Title: Treml1 (Triggering receptor expressed on myeloid cells-like 1) in Rattus norvegicus

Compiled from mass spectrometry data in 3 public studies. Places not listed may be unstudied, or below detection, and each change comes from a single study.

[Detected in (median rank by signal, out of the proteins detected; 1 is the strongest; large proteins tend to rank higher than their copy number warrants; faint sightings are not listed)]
- blood  no. 50 of 1400 (1 study)
- lung  no. 2700 of 5100 (1 study)
- left atrium  no. 3300 of 5600 (1 study)
- right atrium  no. 3600 of 5700 (1 study)

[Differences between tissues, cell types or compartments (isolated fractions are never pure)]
- heart tissue of rats; left atrium vs left ventricle: 8x higher (n=3)
- Rattus norvegicus; lung vs kidney: quantified only in lung (n=4)